Title: Os01g0130400 Os01g0130400 protein in Oryza sativa

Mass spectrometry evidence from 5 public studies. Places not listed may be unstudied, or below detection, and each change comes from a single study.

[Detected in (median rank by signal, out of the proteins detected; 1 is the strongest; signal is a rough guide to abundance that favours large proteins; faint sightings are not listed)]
* shoot [#570 of 4300 (1 study)]
* shoot (Oryza sativa with Rhizoctonia solani) [#810 of 4300 (1 study)]
* leaf [#2500 of 7500 (3 studies, 1000 to 3000)]
* seedling [#2600 of 4200 (1 study)]
* seed [#4000 of 6000 (1 study)]

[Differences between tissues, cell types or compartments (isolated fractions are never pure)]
* Oryza sativa | seed vs leaf | 2.4-fold lower (n=3)